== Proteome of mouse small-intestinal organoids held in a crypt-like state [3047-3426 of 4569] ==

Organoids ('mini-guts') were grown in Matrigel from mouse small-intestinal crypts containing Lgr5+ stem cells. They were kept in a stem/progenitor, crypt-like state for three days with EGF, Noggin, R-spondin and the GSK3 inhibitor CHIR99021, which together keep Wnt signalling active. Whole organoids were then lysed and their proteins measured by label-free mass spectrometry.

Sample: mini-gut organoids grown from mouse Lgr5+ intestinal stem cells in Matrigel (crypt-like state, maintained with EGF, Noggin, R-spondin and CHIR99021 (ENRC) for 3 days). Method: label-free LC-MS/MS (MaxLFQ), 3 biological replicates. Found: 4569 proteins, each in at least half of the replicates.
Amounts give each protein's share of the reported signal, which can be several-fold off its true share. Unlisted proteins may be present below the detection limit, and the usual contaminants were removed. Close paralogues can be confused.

Rank,Symbol,Accession,Share (ppm)
3047,Cep55,Q8BT07,13
3048,Ntmt1,Q8R2U4,13
3049,Pusl1,A2ADA5,13
3050,Nagk,Q9QZ08,13
3051,Aspscr1,Q8VBT9,13
3052,Ddx41,Q91VN6,13
3053,Eloa,Q8CB77,13
3054,Pard6b,Q9JK83,13
3055,Fam83b,Q0VBM2,13
3056,Selenof,Q9ERR7,13
3057,Rbm42,Q91V81,13
3058,Ndufaf1,Q9CWX2,13
3059,Smyd5,Q3TYX3,13
3060,Snx7,Q9CY18,13
3061,Wdr4,Q9EP82,13
3062,Kat7,Q5SVQ0,13
3063,Nelfa,Q8BG30,13
3064,Wdfy1,E9Q4P1,13
3065,Hdhd5,Q91WM2,13
3066,Wdr55,Q9CX97,13
3067,Vamp7,P70280,13
3068,Acyp1,P56376,13
3069,Ppfibp2,O35711,13
3070,Lsg1,Q3UM18,13
3071,Mrps33,Q9D2R8,13
3072,Bcs1l,Q9CZP5,13
3073,Mrpl33,Q9CQP0,13
3074,Acp5,Q05117,13
3075,Nedd8,P29595,13
3076,Trappc5,Q9CQA1,13
3077,Ahcyl2,Q68FL4,13
3078,Klk1,P15947,13
3079,Mrps28,Q9CY16,12
3080,Slc38a1,Q8K2P7,12
3081,Naa40,Q8VE10,12
3082,Agpat5,Q9D1E8,12
3083,Mlycd,Q99J39,12
3084,Mpi,Q924M7,12
3085,Nelfcd,Q922L6,12
3086,Ppp1r14b,Q62084,12
3087,Aldh4a1,Q8CHT0,12
3088,Lsm12,Q9D0R8,12
3089,Dnph1,Q80VJ3,12
3090,Faf1,P54731,12
3091,Bcap29,Q61334,12
3092,Cggbp1,Q8BHG9,12
3093,Znf622,Q91VY9,12
3094,Gata4,Q08369,12
3095,Fndc3a,Q8BX90,12
3096,Hnf4a,P49698,12
3097,Ttf1,Q62187,12
3098,Mapk14,P47811,12
3099,Lrrfip2,Q91WK0,12
3100,Cd38,P56528,12
3101,Psmb10,O35955,12
3102,Ptgr2,Q8VDQ1,12
3103,Ints9,Q8K114,12
3104,Srp9,P49962,12
3105,Clns1a,Q61189,12
3106,Smpdl3b,P58242,12
3107,Utp25,Q8BTT6,12
3108,Rnf40,Q3U319,12
3109,Czib,Q8BHG2,12
3110,Adprh,P54923,12
3111,Mbd2,Q9Z2E1,12
3112,Sh3pxd2b,A2AAY5,12
3113,Snx27,Q3UHD6,12
3114,Ap3s1,Q9DCR2,12
3115,Rbm34,Q8C5L7,12
3116,Pik3r1,P26450,12
3117,Xrn1,P97789,12
3118,Tp53bp1,P70399,12
3119,Ppp1r10,Q80W00,12
3120,Prkg2,Q61410,12
3121,Mtif2,Q91YJ5,12
3122,Alg8,Q6P8H8,12
3123,Wtap,Q9ER69,12
3124,Gid8,Q9D7M1,12
3125,Chaf1b,Q9D0N7,12
3126,Twf2,Q9Z0P5,12
3127,Wrnip1,Q91XU0,12
3128,Ints5,Q8CHT3,12
3129,Tspan15,F7BWT7,12
3130,Fcsk,Q7TMC8,12
3131,Cldn2,O88552,12
3132,Polr1e,Q8K202,12
3133,Anxa8,O35640,12
3134,Micos13,Q8R404,12
3135,Tomm6,Q9CQN3,12
3136,Washc5,Q8C2E7,12
3137,Dnase1,P49183,12
3138,Pgs1,Q8BHF7,12
3139,Mtor,Q9JLN9,12
3140,Cgref1,Q8R1U2,12
3141,Sdsl,Q8R238,12
3142,Plpp2,Q9DAX2,12
3143,Mycbp2,Q7TPH6,12
3144,Arrb1,Q8BWG8,12
3145,Vezt,Q3ZK22,12
3146,Ppp2cb,P62715,12
3147,Ldlr,P35951,12
3148,Ngdn,Q9DB96,12
3149,Slc35b2,Q91ZN5,12
3150,Rtf2,Q99K95,12
3151,Rrp15,Q9CYX7,12
3152,Strn4,P58404,12
3153,Ube4a,E9Q735,12
3154,Sdf2,Q9DCT5,12
3155,Cnnm4,Q69ZF7,12
3156,Fbxw11,Q5SRY7,12
3157,Strip1,Q8C079,12
3158,Sbno1,Q689Z5,12
3159,Cwc27,Q3TKY6,12
3160,Rab9a,Q9R0M6,12
3161,Pus10,Q9D3U0,12
3162,Ptprk,P35822,12
3163,Rad23a,P54726,12
3164,Sphk2,Q9JIA7,12
3165,Coq4,Q8BGB8,12
3166,Tm7sf2,Q71KT5,12
3167,Rrm2,P11157,12
3168,Dnah17,Q69Z23,12
3169,Sec61g,P60060,12
3170,Ppie,Q9QZH3,12
3171,Exoc3,Q6KAR6,12
3172,Fkbp15,Q6P9Q6,11
3173,Impdh1,P50096,11
3174,Cybc1,Q3TYS2,11
3175,Rheb,Q921J2,11
3176,Ppil2,Q9D787,11
3177,Naa35,Q6PHQ8,11
3178,Exosc3,Q7TQK4,11
3179,Kif15,Q6P9L6,11
3180,Mon2,Q80TL7,11
3181,Phf10,Q9D8M7,11
3182,Prodh,Q9WU79,11
3183,Elf3,Q3UPW2,11
3184,Agpat1,O35083,11
3185,Yy1,Q00899,11
3186,Slc35c1,Q8BLX4,11
3187,Plk1,Q07832,11
3188,Esf1,Q3V1V3,11
3189,Fxr2,Q9WVR4,11
3190,Mpp7,Q8BVD5,11
3191,Atp6v1f,Q9D1K2,11
3192,Agap3,Q8VHH5,11
3193,Slc38a2,Q8CFE6,11
3194,Ccdc6,D3YZP9,11
3195,Hid1,Q8R1F6,11
3196,Hnf4g,Q9WUU6,11
3197,Cyba,Q61462,11
3198,Mrpl57,Q9CQF8,11
3199,Itm2b,O89051,11
3200,Usp24,B1AY13,11
3201,Senp3,Q9EP97,11
3202,Gabpa,Q00422,11
3203,Znrd2,P56873,11
3204,Tmem208,Q9CR96,11
3205,Ddah1,Q9CWS0,11
3206,Cog4,Q8R1U1,11
3207,Exoc8,Q6PGF7,11
3208,Rcor1/Rcor3,Q8CFE3,11
3209,Cttnbp2nl,Q99LJ0,11
3210,Ccs,Q9WU84,11
3211,Xdh,Q00519,11
3212,Impa2,Q91UZ5,11
3213,Cdhr2,E9Q7P9,11
3214,Hs1bp3,Q3TC93,11
3215,Ogfr,Q99PG2,11
3216,Ano6,Q6P9J9,11
3217,Wiz,O88286,11
3218,Ccdc86,Q9JJ89,11
3219,Ralgapb,Q8BQZ4,11
3220,Alg11,Q3TZM9,11
3221,Pycr1,Q922W5,11
3222,Degs1,O09005,11
3223,Maea,Q4VC33,11
3224,Usp3,Q91W36,11
3225,Ankrd17,Q99NH0,11
3226,Tuft1,O08970,11
3227,Fam136a,Q9CR98,11
3228,Nhsl3,A2A7S8,11
3229,Man1a2,P39098,11
3230,Osbpl3,Q9DBS9,11
3231,Mcmbp,Q8R3C0,11
3232,Ccnk,O88874,11
3233,Sephs2,P97364,11
3234,Paip1,Q8VE62,11
3235,Nop53,Q8BK35,11
3236,Mapk9,Q9WTU6,11
3237,Rbm27,Q5SFM8,11
3238,Arfgap1,Q9EPJ9,10
3239,Erlin1,Q91X78,10
3240,Pfdn6,Q03958,10
3241,Tubg1/Tubg2,P83887,10
3242,Ca9,Q8VHB5,10
3243,Exosc1,Q9DAA6,10
3244,Golph3l,Q8R088,10
3245,Derl2,Q8BNI4,10
3246,Cog5,Q8C0L8,10
3247,Pfdn1,Q9CWM4,10
3248,Asf1a,Q9CQE6,10
3249,Rnf126,Q91YL2,10
3250,Prc1,Q99K43,10
3251,Nelfe,P19426,10
3252,Dcp1a,Q91YD3,10
3253,C1galt1,Q9JJ06,10
3254,Phf6,Q9D4J7,10
3255,Spag9,Q58A65,10
3256,Abr,Q5SSL4,10
3257,Alg9,Q8VDI9,10
3258,Rfx1,P48377,10
3259,Bola2,Q8BGS2,10
3260,Dhx29,Q6PGC1,10
3261,Pnpo,Q91XF0,10
3262,Clps,Q9CQC2,10
3263,Coq7,P97478,10
3264,Rexo2,Q9D8S4,10
3265,Tom1,O88746,10
3266,Gtf2e2,Q9D902,10
3267,Armc1,Q9D7A8,10
3268,Nr3c1,P06537,10
3269,Casp7,P97864,10
3270,Thada,A8C756,10
3271,Manba,Q8K2I4,10
3272,Kti12,Q9D1R2,10
3273,Pex6,Q99LC9,10
3274,Arhgef7,Q9ES28,10
3275,Brcc3,P46737,10
3276,Ldah,Q8BVA5,10
3277,S100g,P97816,10
3278,Rsu1,Q01730,10
3279,Iws1,Q8C1D8,10
3280,Heph,Q9Z0Z4,10
3281,Ubqln4,Q99NB8,10
3282,Tnpo2,Q99LG2,10
3283,Rbm7,Q9CQT2,10
3284,Ipo11,Q8K2V6,10
3285,Trmt1l,A2RSY6,10
3286,Rps6kb1,Q8BSK8,10
3287,Isoc2a,P85094,10
3288,Dnajb6,O54946,10
3289,Septin8,Q8CHH9,9.9
3290,Uprt,B1AVZ0,9.9
3291,Fam3b,Q9D309,9.9
3292,Pkn1,P70268,9.9
3293,Smpdl3a,P70158,9.9
3294,Ogfod3,Q9D136,9.9
3295,Parl,Q5XJY4,9.9
3296,Ppil3,Q9D6L8,9.9
3297,Smap,Q9R0P4,9.9
3298,Thumpd3,P97770,9.9
3299,Atp2a3,Q64518,9.9
3300,Serinc3,Q9QZI9,9.9
3301,Tmem167a,Q9CR64,9.9
3302,Lancl2,Q9JJK2,9.8
3303,Aldh7a1,Q9DBF1,9.8
3304,S100a13,P97352,9.8
3305,Iba57,Q8CAK1,9.8
3306,Aamdc,Q8R0P4,9.8
3307,Wdr74,Q8VCG3,9.8
3308,Clptm1l,Q8BXA5,9.8
3309,Sox9,Q04887,9.8
3310,Tmed1,Q3V009,9.8
3311,Irak4,Q8R4K2,9.8
3312,Nol7,Q9D7Z3,9.8
3313,Gimd1,E9PW74,9.7
3314,Cwh43,Q91YL7,9.7
3315,Ciao1,Q99KN2,9.7
3316,Phyh,O35386,9.7
3317,Atpaf2,Q91YY4,9.7
3318,Emc10,Q3TAS6,9.7
3319,Ddx31,Q6NZQ2,9.7
3320,Ccdc43,Q9CR29,9.6
3321,Cnot11,Q9CWN7,9.6
3322,Creld2,Q9CYA0,9.6
3323,Ranbp9,P69566,9.6
3324,Tmem41b,Q8K1A5,9.6
3325,Cdhr5,Q8VHF2,9.6
3326,Usp19,Q3UJD6,9.6
3327,Mob2,Q8VI63,9.6
3328,Tpmt,O55060,9.5
3329,Myd88,P22366,9.5
3330,Nudcd3,Q8R1N4,9.5
3331,Nck2,O55033,9.5
3332,Eif4e2,Q8BMB3,9.5
3333,Map4k4/Tnik,P97820,9.5
3334,Sh3bgrl2,Q8BG73,9.5
3335,Mindy1,Q76LS9,9.5
3336,Arhgap27,A2AB59,9.5
3337,Ythdf1,P59326,9.5
3338,Virma,A2AIV2,9.5
3339,Rbm33,Q9CXK9,9.4
3340,Mt1,P02802,9.4
3341,Rap1a,P62835,9.4
3342,Rps19bp1,Q8C6B9,9.4
3343,Septin6,Q9R1T4,9.4
3344,Zscan21/Znf354c/Zfp62,Q07231,9.4
3345,Ripk1,Q60855,9.4
3346,Gosr1,O88630,9.4
3347,Cmbl,Q8R1G2,9.4
3348,Ndufaf3,Q9JKL4,9.4
3349,Ppp2r5a,Q6PD03,9.4
3350,Slc39a4,Q78IQ7,9.4
3351,Ctsl,P06797,9.4
3352,Golga5,Q9QYE6,9.3
3353,Tollip,Q9QZ06,9.3
3354,Hnf1a,P22361,9.3
3355,Ttc38,A3KMP2,9.3
3356,Stx16,Q8BVI5,9.3
3357,Cdk18,Q04899,9.3
3358,Ctc1,Q5SUQ9,9.3
3359,Sh3glb1,Q9JK48,9.3
3360,Trappc12,Q8K2L8,9.3
3361,Naprt,Q8CC86,9.3
3362,Ctse,P70269,9.3
3363,Slc29a1,Q9JIM1,9.2
3364,Hmbs,P22907,9.2
3365,Pdzd8,B9EJ80,9.2
3366,Fuca2,Q99KR8,9.2
3367,Emc6,Q9CQW0,9.2
3368,Pold3,Q9EQ28,9.2
3369,Vti1a,O89116,9.2
3370,Dr1,Q91WV0,9.2
3371,Racgap1,Q9WVM1,9.1
3372,Ppp4r1,Q8K2V1,9.1
3373,Nsun4,Q9CZ57,9.1
3374,RtcA,Q9D7H3,9.1
3375,Tbk1,Q9WUN2,9.1
3376,Nfkb1,P25799,9.1
3377,Trp53i11,Q4QQM4,9.1
3378,Elmo3,Q8BYZ7,9.1
3379,Prmt3,Q922H1,9.1
3380,Prune1,Q8BIW1,9.1
3381,Necap2,Q9D1J1,9.1
3382,Ndufv3,Q8BK30,9.1
3383,Fam241b,Q9D882,9.1
3384,Arl2,Q9D0J4,9
3385,Rreb1,Q3UH06,9
3386,Kif20a,P97329,9
3387,Mospd2,Q9CWP6,9
3388,Sfr1,Q8BP27,9
3389,Ncbp3,Q8BZR9,9
3390,Meaf6,Q2VPQ9,8.9
3391,Atg16l1,Q8C0J2,8.9
3392,Tom1l1,Q923U0,8.9
3393,Fuom,Q8R2K1,8.9
3394,Golph3,Q9CRA5,8.9
3395,Ufc1,Q9CR09,8.9
3396,Kif13a,Q9EQW7,8.9
3397,Pclaf,Q9CQX4,8.9
3398,Vps51,Q3UVL4,8.9
3399,Golga7,Q91W53,8.9
3400,Fbp1,Q9QXD6,8.9
3401,Srek1,Q8BZX4,8.9
3402,Champ1,Q8K327,8.9
3403,Qsox2,Q3TMX7,8.8
3404,Rbfox2/Rbfox1/Rbfox3,Q8BP71,8.8
3405,Prkab1,Q9R078,8.8
3406,Eps15,P42567,8.8
3407,Lpgat1,Q91YX5,8.8
3408,Anapc7,Q9WVM3,8.8
3409,Ado,Q6PDY2,8.8
3410,Dcxr,Q91X52,8.7
3411,Nkrf,Q8BY02,8.7
3412,Bag2,Q91YN9,8.7
3413,Ublcp1,Q8BGR9,8.7
3414,Hook2,Q7TMK6,8.7
3415,Mfn1,Q811U4,8.7
3416,Pts,Q9R1Z7,8.7
3417,Paxbp1,P58501,8.7
3418,Synpr,Q8BGN8,8.7
3419,Scfd2,Q8BTY8,8.7
3420,Mt2,P02798,8.7
3421,Wbp2,P97765,8.6
3422,Otud4,B2RRE7,8.6
3423,Nme4,Q9WV84,8.6
3424,Scyl1,Q9EQC5,8.6
3425,Esrp2,Q8K0G8,8.6
3426,Arfip2,Q8K221,8.6